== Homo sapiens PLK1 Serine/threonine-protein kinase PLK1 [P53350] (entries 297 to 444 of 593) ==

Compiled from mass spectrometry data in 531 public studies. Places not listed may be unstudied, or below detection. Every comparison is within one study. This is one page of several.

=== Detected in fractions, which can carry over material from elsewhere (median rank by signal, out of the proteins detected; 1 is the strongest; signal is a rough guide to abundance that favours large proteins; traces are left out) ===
Huh7 cells, cytoplasm — rank 1700 of 5700 (1 study)
HEK293T cells, microsomes — rank 1900 of 6400 (1 study)

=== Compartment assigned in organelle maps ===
nucleus — U2OS cells, Flp-In 293 cells, CFBE41o- cells
ribosome — SGBS adipocytes

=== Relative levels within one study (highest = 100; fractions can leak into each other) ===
HCC1954 cells 100, HCC1937 cells 77, HCC70 cells 76, LCC2 cells 71, down to SK-BR-3 cells 52
CAL-51 cells 100, HCC38 cells 86, SUM149PT cells 83, BT-20 cells 73, down to HCC1419 cells 46
induced pluripotent stem cells 100, embryoid bodies 51, foreskin fibroblasts 29
induced pluripotent stem cells 100, HT-29 cells 49, RKO cells 39
embryonic stem cells 100, embryoid bodies 59, foreskin fibroblasts 47
embryonic stem cells 100, embryoid bodies 45, foreskin fibroblasts 38
SKM-1 cells 100, KG-1 cells 94, U-937 cells 84, OCI-AML5 cells 76, down to ME-1 cells 13
SU.86.86 cells 100, KYSE-270 cells 85, TT cells 34, COR-L24 cells 34
induced pluripotent stem cells 100, HUVEC 5
PH5CH hepatocytes 100, HuH-6 cells 79, Hep3B cells 71, HLE cells 54, down to SNU-182 cells 11
BLM cells 100, K562 cells 92, NCI-H2030 cells 80, NCI-H1975 cells 76, down to MCF7 cells 37
MIA PaCa-2 cells 100, AsPC-1 cells 93, PANC-1 cells 87, SW1990 cells 69, down to Panc 10.05 cells 34
K562 cells 100, U2OS cells 49, A549 cells 33, MCF7 cells 32, down to LNCaP cells 8
PH5CM-LTb1 cells 100, PH5CH-LTm cells 94, PH5CH cells 87, Huh-6 cells 69, down to SNU-182 cells 10
fractions of neural stem cells: nucleus 100, whole 44, cytosol 36
MOLM-16 cells 100, K562 cells 86, NOMO-1 cells 49
fractions of MDA-MB-231 cells: blebbisomes 100, motile vesicles 82, small extracellular vesicles 53, large extracellular vesicles 28

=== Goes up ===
human A1847 ovarian cancer cells; thalidomide-degrader-resistant vs parental: 1.7× (n=4)
human A375 melanoma cells; CR-1-31-B (10 nM, 36 h) vs DMSO: 1.5× (n=4)
primary B cells isolated from human peripheral blood and cultured; EBV infection (4 days) vs uninfected: 23× (n=3)
primary B cells isolated from human peripheral blood and cultured; EBV infection (7 days) vs uninfected: 19× (n=3)
primary B cells isolated from human peripheral blood and cultured; EBV infection (14 days) vs uninfected: 17× (n=3)
primary B cells isolated from human peripheral blood and cultured; EBV infection (28 days) vs uninfected: 15× (n=3)
human HCT116 colorectal cancer cells; BRG1 knockout after 8 months vs early time point: 1.6× (n=2)
urea-soluble insoluble fraction of human HEK293 cells transfected with huntingtin exon 1 constructs; Httex1 72Q-GFP vs GFP alone: 2× (n=3)
human HEK293 cells with dTAG knock-in of PPP2CA; dTAG13 vs DMSO: 1.6× (n=3)
human HEK293T cells; MLN4924 (2 µM, 24 h) vs DMSO: 1.9× (n=3)
human HEK293T cells; chronic heat stress 39 °C for 1 day vs 37 °C, wild type: 1.8× (n=3)
human HEK293T cells; chronic heat stress 39 °C for 1 day vs 37 °C, Hsp90α knockout: 1.5× (n=3)
human HEK293T cells; MG132 vs DMSO in complete medium: 3× (n=4)
human HEK293T cells; MLN4924 vs DMSO in complete medium: 4.9× (n=4)
human HEK293T cells; MG132 vs DMSO in cysteine-free medium: 3.5× (n=4)
human HEK293T cells; MLN4924 vs DMSO in cysteine-free medium: 2.6× (n=4)
human HFF-1 foreskin fibroblasts; HCMV infection (48 h) vs mock, in ZAP knockout cells: 1.9× (n=4)
human HFFF-TERT fibroblasts; MG132 (from 2 h after infection) vs no MG132, in vaccinia virus infection at 12 h: 1.6× (n=3)
human HT-1080 cells; NCGC-6782 (1 µM, 24 h) vs DMSO: 1.9× (n=4)
human hTERT-RPE-1 cells synchronised with palbociclib; 6 h (S phase) vs 0 h after release from palbociclib arrest: 1.8× (n=2)
human hTERT-RPE-1 cells synchronised with palbociclib; 10 h (G2) vs 0 h after release from palbociclib arrest: 4.2× (n=2)
human hTERT-RPE-1 cells synchronised with palbociclib; 15 h (M/early G1) vs 0 h after release from palbociclib arrest: 7.7× (n=2)
human induced pluripotent stem cells differentiated into keratinocytes in culture; passage 0 vs day 17 of differentiation: 2.8× (n=5)
human JMSU1 bladder cancer cells; erdafitinib-resistant vs parental: 1.8× (n=3)
human K029A melanoma cells; pitavastatin plus GGPP vs pitavastatin alone, in BRAF-inhibitor resistant cells: 2.6× (n=3)
human K562 cells separated by centrifugal elutriation; G2 phase vs G1 phase: 1.4× (n=3)
early-stage non-small cell lung cancer tumours; squamous cell carcinoma vs adenocarcinoma: 1.4× (n=32)
early-stage non-small cell lung cancer tumours; large cell carcinoma vs adenocarcinoma: 1.6× (n=22)
early-stage non-small cell lung cancer tumours; large cell neuroendocrine carcinoma vs adenocarcinoma: 2.1× (n=10)
human MDA-MB-231 triple-negative breast cancer cells; TR-57 (150 nM, 48 h) vs DMSO vehicle: 1.8× (n=11)
human MDA-MB-468 breast cancer cells; CD44 siRNA knockdown vs control: 1.4× (n=3)
human MEL202 uveal melanoma cells with SF3B1 R625G mutation; talazoparib (50 nM, 48 h) vs DMSO: 2× (n=3)
human MEL202 R625G-DEG (SF3B1 revertant, degron knock-in) uveal melanoma cells; talazoparib (50 nM, 48 h) vs DMSO: 1.5× (n=2)
human OV231 ovarian cancer cells; wheldone (1 µM, 24 h) vs DMSO: 1.8× (n=3)
human OV81.2 ovarian cancer cells; wheldone (1 µM, 24 h) vs DMSO: 2× (n=3)
human OVCAR3 ovarian cancer cells; wheldone (1 µM, 24 h) vs DMSO: 1.8× (n=3)
human PC3 prostate cancer cells vs human RWPE-1 benign prostate epithelial cells; PC3 prostate cancer cells vs benign RWPE-1 cells, both in MEM: 2.1× (n=3)
human PSN1 pancreatic cancer cells; JNJ-64619178 plus indisulam (96 h) vs DMSO: 1.7× (n=8)
human SK-N-BE2 neuroblastoma cells; VZV infection (48 h) vs uninfected: 1.7× (n=12)
human SK-N-BE2 neuroblastoma cells; VZV infection (30 h) vs uninfected: 1.6× (n=4)
human SUM159 breast cancer cells; MZ1-resistant vs parental: 1.9× (n=4)
human U251 glioblastoma cells; 10 µM ALGERNON (72 h) vs untreated: 1.5× (n=3)
human U251 glioblastoma cells under continuous temozolomide treatment; temozolomide for 21 days vs untreated: 1.6× (n=5)

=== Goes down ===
human 1BR3-hTERT immortalized fibroblasts; 6 Gy irradiation (48 h) vs untreated, in PBRM1 knockout cells: 2.8× (n=2)
human A375 melanoma cells; riboflavin-deficient vs 1 µM riboflavin medium, 144 h: quantified only in riboflavin 144 h (n=5)
human A431 epidermoid carcinoma cells; gefitinib (48 h) vs untreated, both with control siRNA: 1.6× (n=3)
human A431 epidermoid carcinoma cells; gefitinib (48 h) vs untreated, both with BCL6 siRNA: 1.3× (n=3)
human A549 cells; PR8 wild-type influenza A virus infection vs mock: 2.2× (n=6)
human A549 cells; PR8 virus with NS1 F103/M106 infection vs mock: 2.7× (n=6)
human A549 lung adenocarcinoma cells pre-treated with interferon alpha; RTCB knockout vs non-targeting control, both pre-treated with interferon alpha: quantified only in NTC control (n=4)
human A549 lung adenocarcinoma cells; bleomycin (60 ug/mL, 72 h) vs DMSO control: quantified only in DMSO control (n=5)
human A549 lung adenocarcinoma cells; dexamethasone (1 µM, 48 h) vs untreated: 1.8× (n=4)
human A549-ACE2 cells; SARS-CoV-2 infection (24 h) vs mock: 1.6× (n=4)
human A549-ACE2 cells; tubercidin vs DMSO, SARS-CoV infected: quantified only in SARS-CoV DMSO (n=4)
human A549-ACE2 cells; tubercidin vs DMSO, SARS-CoV-2 infected: quantified only in SARS-CoV-2 DMSO (n=4)
human A549-ACE2 cells; SARS-CoV-2 infection (24 h) vs uninfected: 1.4× (n=2)
human A673 Ewing sarcoma cells with doxycycline-inducible EWSR1-FLI1 shRNA; doxycycline-induced EWSR1-FLI1 knockdown vs untreated: 2.2× (n=3)
differentiated polarized monolayers of human ARPE-19 cells; LPS (24 h) vs untreated: 1.8× (n=3)
human cerebral organoids derived from stem cells; day 25 vs day 0 of differentiation: 2.6× (n=4)
human cerebral organoids derived from stem cells; day 43 vs day 0 of differentiation: 3× (n=4)
human cerebral organoids derived from stem cells; day 70 vs day 0 of differentiation: 3.9× (n=4)
human cerebral organoids derived from stem cells; day 120 vs day 0 of differentiation: 4.3× (n=4)
human CHLA-25 Ewing sarcoma cells with doxycycline-inducible EWSR1-ERG shRNA; doxycycline-induced EWSR1-ERG knockdown vs untreated: 1.7× (n=3)
primary human intrahepatic cholangiocytes grown in culture; 1 µM Compound X (18 h) vs DMSO vehicle: 1.7× (n=3)
primary human intrahepatic cholangiocytes grown in culture; 3 µM Compound X (18 h) vs DMSO vehicle: 1.9× (n=3)
10-week cortical organoids differentiated from human induced pluripotent stem cells vs human induced pluripotent stem cells (UCLiOO017-A-1 line); cortical organoids (IDMA medium) vs undifferentiated iPSCs: quantified only in iPSC (n=3)
cultured human cells; covalent PIN1 inhibitor CL71 vs DMSO: 1.4× (n=2)
cultured human cells (FamC set); Torin vs DMSO: 1.8× (n=4)
cultured human cells (FamB set); Torin vs DMSO: 1.9× (n=4)
cultured human cells (FamB set); Torin plus CK2 inhibitor vs Torin alone: 1.4× (n=4)
cultured human cells; FBL knockdown vs scrambled control, 96 h: 1.6× (n=3)
human neural stem cells differentiated in culture for 14 days vs human neural stem cells in culture; 14 days of differentiation (PBS) vs undifferentiated: 1.5× (n=3)
human DU145 prostate cancer cells; GC7 vs untreated: 2.4× (n=3)
embryoid bodies differentiated from human hi12 iPSCs vs human hi12 induced pluripotent stem cells; embryoid bodies vs iPSCs: 2× (n=3)
embryoid bodies differentiated from human H9 embryonic stem cells vs human H9 embryonic stem cells; embryoid body differentiation vs undifferentiated stem cells: 1.7× (n=3)
embryoid bodies differentiated from human HS980 embryonic stem cells vs human HS980 embryonic stem cells; embryoid body differentiation vs undifferentiated stem cells: 2.2× (n=3)
human EW-1 Ewing sarcoma cells with doxycycline-inducible EWSR1-FLI1 shRNA; doxycycline-induced EWSR1-FLI1 knockdown vs untreated: 1.6× (n=3)
human EW-3 Ewing sarcoma cells with doxycycline-inducible EWSR1-ERG shRNA; doxycycline-induced EWSR1-ERG knockdown vs untreated: 2.5× (n=3)
human EW-7 Ewing sarcoma cells with doxycycline-inducible EWSR1-FLI1 shRNA; doxycycline-induced EWSR1-FLI1 knockdown vs untreated: 2.4× (n=3)
patient-derived GNS166 glioma stem cells cultured as adherent neural stem cell cultures; 5 µM FRB44 vs untreated: 4.4× (n=4)
patient-derived GNS166 glioma stem cells cultured as adherent neural stem cell cultures; 5 µM FRB56 vs untreated: 5.6× (n=4)
human GSC456 glioblastoma stem cells; YRDC knockdown vs control knockdown, both in high threonine medium: 1.6× (n=4)
human HCCLM3 hepatocellular carcinoma cells; TGFB1 (10 ng/mL, 48 h) vs untreated: 2× (n=3)
human HCT116 colon cancer cells; 40 µM berberine vs DMSO control: quantified only in control (n=3, technical repeats)
human HCT116 cells with auxin-inducible degron-tagged UPF1; auxin-induced UPF1 depletion (15 h) vs DMSO: 1.6× (n=5)
human HCT116 cells with auxin-inducible degron-tagged UPF1; auxin-induced UPF1 depletion (18 h) vs DMSO: 1.9× (n=5)
human HCT116 cells with auxin-inducible degron-tagged UPF1; auxin-induced UPF1 depletion (24 h) vs DMSO: 2.2× (n=4)
human HEK293 cells; MRPS27 knockout vs wild type: 3.1× (n=4)
mitochondria isolated from human HEK293 cells; GTPBP8 knockout vs wild type: 2.3× (n=3)
human HEK293 cells; BI03058451 (1 µM, 24 h) vs DMSO: 2.3× (n=3)
human HEK293 cells; cycloheximide (100 µg/ml, 24 h) vs DMSO: 1.8× (n=3)
human HEK293 cells; CC-885 (1 µM, 24 h) vs DMSO: 2.1× (n=3)
human HepG2 hepatoma cells; acetaminophen plus interleukin-6 vs interleukin-6 alone: 1.8× (n=3)
human HepG2 hepatoma cells; diclofenac plus interleukin-6 vs interleukin-6 alone: 1.5× (n=3)
human HepG2 hepatoma cells; acetaminophen vs DMSO vehicle: 1.9× (n=3)
human HFFF-TERT telomerase-immortalised foreskin fibroblasts; MVA infection with cytosine arabinoside (18 h) vs mock-infected: 1.6× (n=2)
human Hs578T breast cancer cells; CD44 siRNA knockdown vs control: 1.5× (n=3)
human HT-1080 fibrosarcoma cells; miR-940 overexpression vs control pre-miR transfection: 1.6× (n=4)
human HT-1080 fibrosarcoma cells; RSL3 vs vehicle (DMSO): 1.4× (n=3)
human HT29 colorectal cancer cells; PHD2 and GSTP1 double knockout vs control: 4.2× (n=3)
human Huh7 hepatoma cells; 10 mM FAC with copper vs untreated: 1.7× (n=4)
human Huh7 hepatoma cells; 10 mM FAC with copper vs 10 mM FAC alone: 1.5× (n=4)
human Huh7.5 hepatoma cells transduced with lentivirus; Zika virus infection vs mock, in empty-vector control cells: 6.8× (n=4)
human Huh7.5 hepatoma cells transduced with lentivirus; dengue virus 2 infection vs mock, in empty-vector control cells: 3.9× (n=5)
human HUVEC-CS endothelial cells cultured in SILAC medium; hypoxia (24 h) vs normoxia, both vehicle control: 3.4× (n=3)
NP-40-insoluble fraction of human IMR90 lung fibroblasts; replicative senescent vs proliferative: 2.4× (n=4)
NP-40-insoluble fraction of human IMR90 lung fibroblasts; replicative senescent vs proliferative, both ATP-supplemented: 2.6× (n=4)
NP-40-soluble fraction of human IMR90 lung fibroblasts; replicative senescent vs proliferative, both ATP-supplemented: quantified only in Proliferative ATP (n=4)
total lysate of human IMR90 lung fibroblasts; replicative senescent vs proliferative: 2.5× (n=4)
proliferative early-passage human IMR90 lung fibroblasts; Inflachromene (5 days) vs untreated: quantified only in untreated (n=3)
proliferative early-passage human IMR90 lung fibroblasts; DMAG-17 (3 days) vs untreated: 3.3× (n=3)
proliferative early-passage human IMR90 lung fibroblasts; serum starvation (0.01% FBS, 1 day) vs complete medium: 15× (n=3)
proliferative early-passage human IMR90 lung fibroblasts; hydrogen peroxide (2 h, lysed 24 h later) vs untreated: 4.3× (n=3)
human IMR90 lung fibroblasts; replicative senescence vs proliferative cells: 2.1× (n=4)
induced hepatocytes differentiated from human iPSCs in culture vs human induced pluripotent stem cells; induced hepatocytes vs iPSCs, both control: quantified only in iPSC control (n=5)
human hiPSC-derived Ngn2-induced neurons vs human hiPSCs; Ngn2-induced neurons (18 days) vs hiPSCs: 14× (n=2)
H9 human embryonic stem cells differentiating into induced neurons by NGN2 induction; day 1 vs day 0 of neuronal differentiation: 1.7× (n=2)
H9 human embryonic stem cells differentiating into induced neurons by NGN2 induction; day 2 vs day 0 of neuronal differentiation: 2.5× (n=2)
H9 human embryonic stem cells differentiating into induced neurons by NGN2 induction; day 4 vs day 0 of neuronal differentiation: 5.4× (n=2)
H9 human embryonic stem cells differentiating into induced neurons by NGN2 induction; day 6 vs day 0 of neuronal differentiation: 5.2× (n=2); this study has 3 more such comparisons
human iPSC-derived NGN2-induced glial-free excitatory neurons (igNeurons) differentiated from iPSCs; 9 days of differentiation vs undifferentiated iPSCs: quantified only in iPSC day 0 (n=3)
human iPSC-derived NGN2-induced glial-free excitatory neurons (igNeurons) differentiated from iPSCs; day 40 neurons vs undifferentiated iPSCs: quantified only in iPSC day 0 (n=3)
human iPSC-derived cells carrying doxycycline-inducible NGN2, cultured feeder-free; day 7 of neuronal induction vs undifferentiated iPSCs: quantified only in iPSC (n=3)
human iPSC-derived cells carrying doxycycline-inducible NGN2, cultured feeder-free; day 14 of neuronal induction vs undifferentiated iPSCs: 12× (n=3)
human iPSC-derived cardiomyocytes; day 60 vs day 5 of maturation, cTnC D65A mutant: 2.8× (n=3)
human induced pluripotent stem cells differentiated into keratinocytes in culture; day 17 of differentiation vs day 0: 14× (n=5)
human KOLF2.1J iPSCs differentiated into neurons in culture; day 3 of neuronal differentiation vs undifferentiated iPSCs: 3× (n=5)